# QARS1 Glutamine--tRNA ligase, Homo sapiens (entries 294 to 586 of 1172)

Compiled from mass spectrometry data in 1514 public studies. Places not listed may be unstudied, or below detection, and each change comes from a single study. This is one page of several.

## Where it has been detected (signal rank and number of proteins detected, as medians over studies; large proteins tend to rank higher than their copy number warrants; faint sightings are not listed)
• MV4-11 cells [no. 640 of 6300 (6 studies, 400 to 1100)]
• colon [no. 530 of 4400 (7 studies, 440 to 1100)]
• LS174T cells [no. 550 of 4700 (2 studies, 320 to 790)]
• SK-MEL-147 cells [no. 720 of 8000 (1 study)]
• fibroblasts (Homo sapiens with Human betaherpesvirus 5) [no. 670 of 6900 (1 study)]
• HEK293 cells [no. 600 of 5500 (52 studies, middle half 450 to 850)]
• Jurkat cells [no. 630 of 5900 (18 studies, middle half 480 to 800)]
• SK-MEL-2 cells [no. 660 of 6600 (1 study)]
• Ewing sarcoma xenograft tumors (Homo sapiens with Mus musculus) [no. 610 of 5600 (1 study)]
• LN-18 cells [no. 390 of 2300 (1 study)]
• SCC61 cells [no. 470 of 3300 (1 study)]
• UT-7 cells [no. 630 of 5900 (1 study)]
• dermal fibroblasts [no. 600 of 5300 (10 studies, middle half 430 to 810)]
• aortic endothelial cells [no. 650 of 6100 (2 studies, 420 to 880)]
• IGROV1 cells [no. 600 of 5200 (1 study)]
• K562 cells [no. 640 of 5800 (23 studies, middle half 560 to 860)]
• cortical organoids [no. 580 of 4900 (4 studies, 360 to 1200)]
• MelJuSo cells [no. 600 of 5000 (2 studies, 320 to 870)]
• SiHa cells (Homo sapiens with Human papillomavirus type 16) [no. 530 of 3900 (1 study)]
• trophectoderm-like cells [no. 790 of 8600 (1 study)]
• NCI-H23 cells [no. 630 of 5400 (2 studies, 490 to 770)]
• HCC1937 cells [no. 550 of 4100 (1 study)]
• LX-2 cells [no. 730 of 7300 (2 studies, 470 to 1000)]
• H4 neuroglioma cells [no. 510 of 3500 (1 study)]
• iPSC-derived endothelial cells [no. 710 of 6700 (1 study)]
• SK-N-SH cells (Homo sapiens with Japanese encephalitis virus) [no. 490 of 3200 (1 study)]
• H226 cells [no. 490 of 3100 (1 study)]
• AGS cells [no. 630 of 5300 (3 studies, 580 to 640)]
• THP-1 macrophages [no. 610 of 4800 (8 studies, middle half 500 to 730)]
• cancer-associated fibroblasts [no. 720 of 6700 (2 studies, 510 to 920)]
• H1792 cells [no. 470 of 2900 (1 study)]
• UM-UC-3 cells [no. 560 of 4100 (2 studies, 410 to 720)]
• LUHMES cells [no. 600 of 4700 (2 studies, 540 to 670)]
• ECRF24 cells [no. 510 of 3300 (1 study)]
• A431/CCKBR cells [no. 520 of 3500 (1 study)]
• HPAF-II cells [no. 460 of 2700 (3 studies, 410 to 530)]
• vertebra bone marrow [no. 650 of 5400 (1 study)]
• acute myeloid leukemia cells [no. 580 of 4300 (1 study)]
• dental pulp stem cells [no. 590 of 4400 (1 study)]
• Calu-3 cells [no. 770 of 7400 (2 studies, 640 to 900)]
• SU-DIPGXIII cells [no. 460 of 2600 (1 study)]
• HFE145 cells [no. 440 of 2400 (1 study)]
• iris [no. 470 of 2800 (1 study)]
• Mast97 cells [no. 840 of 8700 (1 study)]
• MKN cells [no. 420 of 2200 (1 study)]
• Flp-In 293 cells [no. 790 of 7700 (1 study)]
• blood outgrowth endothelial cells [no. 820 of 8300 (1 study)]
• ACHN cells [no. 530 of 3400 (1 study)]
• MFM223 and MDA-MB-231 cells [no. 760 of 6900 (1 study)]
• Panc-1 cells [no. 680 of 5600 (8 studies, middle half 560 to 930)]
• SK-N-SH cells (Homo sapiens with West Nile virus) [no. 520 of 3200 (1 study)]
• MUTZ-3 cells [no. 590 of 4200 (1 study)]
• metastatic pancreatic ductal adenocarcinoma tumor [no. 760 of 7000 (1 study)]
• MRC-5 cells [no. 540 of 3500 (1 study)]
• ALL-SIL cells [no. 520 of 3300 (1 study)]
• OV81.2 cells [no. 780 of 7200 (1 study)]
• H1299 cells [no. 780 of 7300 (3 studies, 700 to 1400)]
• cholangiocytes [no. 790 of 7500 (1 study)]
• PNT1A cells [no. 670 of 5300 (1 study)]
• HLE-B3 cells [no. 620 of 4600 (1 study)]
• synovial membrane [no. 760 of 7000 (1 study)]
• medulloblastoma [no. 810 of 7700 (2 studies, 740 to 880)]
• HT-29 cells [no. 780 of 7100 (6 studies, 450 to 960)]
• BLM cells [no. 810 of 7700 (1 study)]
• LPS141 cells [no. 760 of 6600 (1 study)]
• testis [no. 580 of 3900 (2 studies, 380 to 780)]
• synovial fibroblasts [no. 720 of 6000 (1 study)]
• Caco-2 cells [no. 650 of 4900 (6 studies, 390 to 760)]
• iPSC-derived astrocytes (Homo sapiens with JC polyomavirus) [no. 810 of 7600 (1 study)]
• iPSC-derived neurons [no. 770 of 6800 (6 studies, 380 to 1500)]
• intermediate monocytes [no. 600 of 4100 (1 study)]
• KM12SM cells [no. 770 of 6700 (1 study)]
• PC-3 and PC-3M cells [no. 480 of 2600 (1 study)]
• Hs 766T cells [no. 460 of 2400 (2 studies, 420 to 500)]
• pancreatic tumor epithelium [no. 530 of 3200 (1 study)]
• skin organoid epidermis [no. 790 of 7100 (1 study)]
• HEK293 Flp-In cells [no. 870 of 8400 (1 study)]
• THP-1 cells [no. 630 of 4400 (19 studies, middle half 450 to 840)]
• transplanted colon organoids [no. 650 of 4700 (1 study)]
• pancreatic duct-like organoids [no. 620 of 4200 (1 study)]
• THP-1 cells (Homo sapiens with Mycobacterium marinum) [no. 520 of 3100 (1 study)]
• MIA PaCa-2 cells [no. 680 of 5100 (13 studies, middle half 560 to 960)]
• endothelial colony forming cells [no. 870 of 8300 (1 study)]
• podocytes [no. 490 of 2700 (2 studies, 460 to 520)]
• A431 cells [no. 750 of 6200 (4 studies, 720 to 840)]
• ChiPS4 cells [no. 590 of 3900 (1 study)]
• MOLT-4 cells [no. 710 of 5600 (2 studies, 700 to 730)]
• VCaP cells [no. 760 of 6300 (2 studies, 370 to 1200)]
• colon cancer cells [no. 750 of 6100 (1 study)]
• sperm [no. 620 of 4000 (7 studies, 260 to 1100)]
• ovarian carcinoma [no. 640 of 4400 (1 study)]
• H4 cells [no. 700 of 5100 (1 study)]
• ileum [no. 580 of 3500 (1 study)]
• KURAMOCHI cells [no. 700 of 5100 (1 study)]
• liver metastasis [no. 820 of 7000 (1 study)]
• stem cell-derived cardiomyocyte aggregates [no. 620 of 4000 (1 study)]
• AML blasts [no. 740 of 5800 (2 studies, 620 to 870)]
• SNU-387 cells [no. 780 of 6300 (2 studies, 410 to 1100)]
• skin fibroblasts [no. 620 of 3900 (10 studies, middle half 450 to 860)]
• colorectal tumor [no. 620 of 4000 (5 studies, 450 to 1200)]
• HT-1080 cells [no. 700 of 5000 (5 studies, 440 to 890)]
• honeycomb cyst airway [no. 590 of 3500 (1 study)]
• liver endothelial cells [no. 910 of 8400 (1 study)]
• exocrine pancreas parenchyma [no. 490 of 2500 (1 study)]
• SK-N-SH cells [no. 570 of 3300 (1 study)]
• microglia [no. 840 of 7200 (1 study)]
• pancreas [no. 600 of 3600 (6 studies, 340 to 1200)]
• lung tumor [no. 690 of 4700 (5 studies, 430 to 1300)]
• brain endothelial cells [no. 920 of 8500 (1 study)]
• meibomian gland carcinoma cells [no. 610 of 3800 (1 study)]
• cardiac fibroblasts [no. 570 of 3200 (2 studies, 500 to 630)]
• HAP1 cells [no. 840 of 7000 (12 studies, middle half 440 to 960)]
• A375R cells [no. 750 of 5600 (1 study)]
• medulloblastoma tumor [no. 920 of 8300 (1 study)]
• cerebral organoids [no. 740 of 5400 (9 studies, middle half 610 to 1200)]
• pluripotent stem cell-derived neurons [no. 640 of 4100 (1 study)]
• patient-derived glioblastoma cells [no. 640 of 4100 (1 study)]
• BT12 cells [no. 490 of 2400 (1 study)]
• HEL cells [no. 750 of 5500 (1 study)]
• KARPAS-45 cells [no. 590 of 3400 (1 study)]
• SQ20B cells [no. 580 of 3200 (1 study)]
• bone marrow mesenchymal progenitor cells [no. 600 of 3500 (1 study)]
• CD34+ hematopoietic stem/progenitor cells [no. 850 of 7000 (1 study)]
• kidney endothelial cells [no. 940 of 8500 (1 study)]
• WPMY-1 cells [no. 560 of 3100 (1 study)]
• MKL-1 cells (Homo sapiens with Merkel cell polyomavirus) [no. 640 of 3900 (1 study)]
• neural stem cells [no. 940 of 8400 (2 studies, 860 to 1000)]
• SW620 cells [no. 730 of 5000 (6 studies, 530 to 1400)]
• RPTEC/TERT1 cells [no. 590 of 3300 (2 studies, 500 to 690)]
• lung endothelial cells [no. 950 of 8500 (1 study)]
• prostate cancer cells [no. 690 of 4500 (4 studies, 550 to 880)]
• NCI-H2030 cells [no. 780 of 5600 (2 studies, 720 to 830)]
• LNCaP cells [no. 800 of 6000 (7 studies, 200 to 1200)]
• SEM cells [no. 930 of 8100 (1 study)]
• SUP-T1 cells [no. 540 of 2700 (2 studies, 370 to 700)]
• HFF-1 cells [no. 710 of 4700 (4 studies, 390 to 830)]
• coronary artery smooth muscle cells [no. 630 of 3600 (2 studies, 410 to 840)]
• tumor [no. 820 of 6200 (1 study)]
• monocytes (Homo sapiens with Zika virus) [no. 560 of 2800 (1 study)]
• MAST109 cells [no. 980 of 8700 (1 study)]
• NT2-D1 cells [no. 730 of 4800 (1 study)]
• foreskin fibroblasts [no. 580 of 3000 (3 studies, 560 to 760)]
• CaOV3 cells [no. 750 of 5000 (1 study)]
• A2780 cells [no. 830 of 6100 (4 studies, 670 to 940)]
• BeWo b30 cells [no. 670 of 4000 (1 study)]
• A549 cells (Homo sapiens with Severe acute respiratory syndrome coronavirus 2) [no. 670 of 4100 (4 studies, 440 to 940)]
• Ramos cells [no. 710 of 4500 (5 studies, 390 to 1000)]
• LP-1 cells [no. 960 of 8100 (1 study)]
• colon submucosa/wall [no. 580 of 3000 (1 study)]
• CD34+ bone marrow cells [no. 680 of 4100 (1 study)]
• bone marrow plasma cells [no. 750 of 4900 (2 studies, 600 to 890)]
• adrenal medulla [no. 520 of 2400 (1 study)]
• iPSC-derived macrophages [no. 720 of 4500 (4 studies, 320 to 1100)]
• blood [no. 620 of 3400 (1 study)]
• MD55A3 cells [no. 940 of 7700 (1 study)]
• Burkitt lymphoma tumor [no. 750 of 4900 (1 study)]
• macrophages [no. 650 of 3600 (2 studies, 610 to 690)]
• HSB-2 cells [no. 620 of 3300 (1 study)]
• glioblastoma stem cells [no. 590 of 2900 (2 studies, 390 to 780)]
• DAOY cells [no. 830 of 5900 (2 studies, 830 to 840)]
• kidney tubules [no. 760 of 5000 (1 study)]
• ES-2 cells [no. 760 of 4800 (1 study)]
• CHLA-266 cells [no. 570 of 2700 (1 study)]
• cardiac endothelial cells [no. 1000 of 8400 (1 study)]
• JHOC-5 cells [no. 910 of 6900 (2 studies, 840 to 980)]
• bone marrow mesenchymal stem cells [no. 810 of 5500 (2 studies, 490 to 1100)]
• OVSAHO cells [no. 770 of 5000 (1 study)]
• induced neurons [no. 840 of 5900 (5 studies, 760 to 1100)]
• pancreatic tumor [no. 780 of 5100 (4 studies, 630 to 1300)]
• myoblasts [no. 570 of 2700 (2 studies, 530 to 610)]
• colon organoids [no. 640 of 3300 (3 studies, 210 to 830)]
• Caki-2 cells [no. 500 of 2100 (2 studies, 400 to 610)]
• BPH1 cells [no. 440 of 1600 (1 study)]
• giant cell tumor of bone cells [no. 930 of 7000 (1 study)]
• myoblasts (Homo sapiens with Zika virus) [no. 640 of 3300 (1 study)]
• right atrium [no. 800 of 5200 (2 studies, 670 to 930)]
• MKN45 cells [no. 550 of 2400 (1 study)]
• H292 cells [no. 460 of 1700 (1 study)]
• iPSC-derived astrocytes [no. 920 of 6800 (4 studies, 810 to 1100)]
• skeletal muscle myotubes [no. 650 of 3400 (2 studies, 550 to 760)]
• prefrontal cortex [no. 1000 of 8500 (1 study)]
• brainstem organoids [no. 620 of 3000 (1 study)]
• Capan-2 cells [no. 550 of 2400 (3 studies, 370 to 750)]
• 451Lu cells [no. 710 of 4000 (1 study)]
• AC16 cells [no. 910 of 6500 (2 studies, 810 to 1000)]
• KCNR cells [no. 1100 of 8700 (1 study)]
• pluripotent stem cells [no. 850 of 5600 (1 study)]
• jejunal enteroids [no. 930 of 6700 (1 study)]
• induced regulatory T cells [no. 670 of 3500 (1 study)]
• nasal epithelium ALI culture (Homo sapiens with Severe acute respiratory syndrome coronavirus 2) [no. 750 of 4300 (1 study)]
• 786-O cells [no. 500 of 1900 (2 studies, 420 to 580)]
• OPM-2 cells [no. 1000 of 8100 (1 study)]
• HMEC-1 cells [no. 660 of 3300 (1 study)]
• VL-17A cells [no. 900 of 6100 (1 study)]
• WaGa cells (Homo sapiens with Merkel cell polyomavirus) [no. 740 of 4200 (1 study)]
• HaCaT cells [no. 660 of 3200 (8 studies, middle half 520 to 740)]
• epidermis [no. 530 of 2100 (4 studies, 430 to 850)]
• PeTa cells [no. 700 of 3700 (1 study)]
• iPSC-derived cardiomyocytes [no. 660 of 3300 (7 studies, 410 to 1100)]
• SNU-475 cells [no. 370 of 1000 (1 study)]
• proximal tubular epithelial cells [no. 940 of 6400 (1 study)]
• bronchial epithelial cells [no. 720 of 3700 (3 studies, 540 to 750)]
• HSMM-C3 cells [no. 760 of 4100 (1 study)]
• nasal epithelium ALI culture [no. 770 of 4300 (1 study)]
• MCF7-TR cells [no. 660 of 3100 (1 study)]
• OVCAR-3 cells [no. 1000 of 7300 (3 studies, 590 to 1200)]
• chronic lymphocytic leukemia cells [no. 730 of 3800 (3 studies, 440 to 1600)]
• iPSC-derived microglia [no. 820 of 4800 (4 studies, 580 to 1100)]
• pelvis bone marrow [no. 880 of 5500 (1 study)]
• kidney tubulointerstitium [no. 980 of 6800 (1 study)]
• keratinocytes [no. 760 of 4100 (6 studies, 560 to 1100)]
• SK-MEL-239 cells [no. 820 of 4700 (1 study)]
• SK-OV-3 cells [no. 790 of 4400 (4 studies, 600 to 1100)]
• small intestine epithelium [no. 360 of 890 (1 study)]
• epidermis of skin equivalent [no. 730 of 3700 (1 study)]
• MCF7 cells [no. 780 of 4200 (36 studies, middle half 640 to 1000)]
• iPSC-derived cardiomyocyte differentiation culture [no. 800 of 4400 (1 study)]
• adipocytes [no. 740 of 3700 (2 studies, 210 to 1300)]
• AMO-1 cells [no. 760 of 3900 (2 studies, 510 to 1000)]
• OMM2.5 cells [no. 700 of 3400 (1 study)]
• HMC3 cells [no. 1100 of 8100 (2 studies, 630 to 1600)]
• teratoma [no. 710 of 3400 (1 study)]
• pancreatic islets [no. 830 of 4700 (3 studies, 310 to 890)]
• craniopharyngioma [no. 730 of 3600 (1 study)]
• pancreatic β-like cell spheroids [no. 590 of 2400 (1 study)]
• C1R cells [no. 580 of 2200 (1 study)]
• olfactory neuroepithelial cells [no. 660 of 2900 (1 study)]
• colorectal adenoma [no. 880 of 5200 (2 studies, 780 to 980)]
• cardiac organoids [no. 890 of 5200 (2 studies, 620 to 1200)]
• left atrium [no. 890 of 5300 (1 study)]
• peripheral blood leukemia cells [no. 920 of 5600 (3 studies, 890 to 940)]
• HFF-1 cells (Homo sapiens with Monkeypox virus) [no. 680 of 3000 (1 study)]
• monocyte-derived dendritic cells [no. 570 of 2100 (1 study)]
• MEG-01 cells [no. 1100 of 7300 (2 studies, 780 to 1300)]
• umbilical vein endothelial cells [no. 800 of 4100 (6 studies, 670 to 960)]
• MO3.13 cells [no. 530 of 1800 (4 studies, 230 to 700)]
• RT-112 cells [no. 630 of 2600 (2 studies, 120 to 1100)]
• esophagus [no. 650 of 2800 (6 studies, 150 to 900)]
• EGI-1 cells [no. 950 of 5800 (1 study)]
• bone marrow reticulocytes [no. 520 of 1700 (1 study)]
• OV231 cells [no. 1100 of 7200 (1 study)]
• MCF10A cells [no. 840 of 4500 (10 studies, middle half 710 to 1000)]
• air-liquid interface bronchial epithelial cultures (Homo sapiens with Rhinovirus C) [no. 550 of 1900 (1 study)]
• neural stem cell spheroids [no. 650 of 2600 (1 study)]
• NBL-S cells [no. 780 of 3900 (1 study)]
• intestinal organoid monolayers (Homo sapiens with microbial community) [no. 1000 of 6300 (1 study)]
• epithelial cells [no. 670 of 2900 (1 study)]
• 143B cells [no. 850 of 4500 (1 study)]
• bone marrow mesenchymal stromal cells [no. 880 of 4800 (2 studies, 580 to 1200)]
• iPSC-derived cortical neurons [no. 940 of 5500 (2 studies, 720 to 1200)]
• HPB-ALL cells [no. 730 of 3200 (1 study)]
• NCI-H1650 cells [no. 740 of 3300 (1 study)]
• mobilized peripheral blood CD34+ cells [no. 1200 of 8300 (1 study)]
• NT2 cells [no. 1000 of 6100 (2 studies, 790 to 1200)]
• prostate [no. 880 of 4700 (2 studies, 720 to 1000)]
• H441 cells [no. 1100 of 7600 (3 studies, 1000 to 2000)]
• leukemic stem/progenitor cells [no. 1100 of 7800 (1 study)]
• SK-HEP-1 cells [no. 780 of 3600 (1 study)]
• Caki-1 cells [no. 680 of 2800 (2 studies, 620 to 750)]
• T24 cells [no. 710 of 3000 (3 studies, 430 to 1600)]
• iPSC-derived cardioids [no. 880 of 4600 (1 study)]
• NUGC cells [no. 620 of 2200 (1 study)]
• CHME3 cells [no. 810 of 3800 (1 study)]
• HCC827 cells [no. 890 of 4500 (2 studies, 300 to 1500)]
• low-grade serous ovarian carcinoma cell lines [no. 980 of 5500 (1 study)]
• RH36 cells [no. 870 of 4300 (1 study)]
• telencephalic organoids [no. 1000 of 5900 (1 study)]
• skeletal muscle fibers [no. 620 of 2200 (7 studies, 460 to 1300)]
• pancreatic ductal adenocarcinoma xenograft (Homo sapiens with Mus musculus) [no. 710 of 2800 (1 study)]
• reticulocytes [no. 460 of 1200 (1 study)]
• T cells [no. 840 of 3900 (6 studies, 410 to 1100)]
• PL45 cells [no. 670 of 2500 (1 study)]
• jejunal enterocytes [no. 1100 of 6200 (1 study)]
• bronchoalveolar lavage fluid [no. 920 of 4600 (1 study)]
• CFPAC-1 cells [no. 630 of 2200 (2 studies, 580 to 690)]
• prostate tumor xenograft [no. 530 of 1500 (1 study)]
• neural progenitor cells [no. 1000 of 5700 (5 studies, 490 to 1200)]
• Huh7 xenograft tumor (Homo sapiens with Mus musculus) [no. 910 of 4400 (1 study)]
• peripheral blood AML blasts [no. 1000 of 5500 (1 study)]
• HCC38 cells [no. 420 of 960 (1 study)]
• hepatic progenitor cells [no. 800 of 3400 (1 study)]
• jejunal mucosa [no. 1100 of 6400 (1 study)]
• SK-N-BE(2) cells [no. 1100 of 6600 (2 studies, 1100 to 1200)]
• ileal surface epithelium [no. 450 of 1100 (1 study)]
• esophageal epithelium [no. 690 of 2500 (1 study)]
• SUIT-2 cells [no. 660 of 2300 (2 studies, 590 to 730)]
• skin dermal-epidermal junction [no. 420 of 920 (1 study)]
• CD8+ CAR-T cells [no. 1100 of 6400 (1 study)]
• cultured breast cell line [no. 1200 of 6900 (1 study)]
• skin [no. 810 of 3400 (11 studies, middle half 730 to 970)]
• prostate cancer organoids [no. 1200 of 7100 (1 study)]
• kidney organoids [no. 860 of 3800 (2 studies, 810 to 920)]
• double-positive cells [no. 1100 of 5800 (1 study)]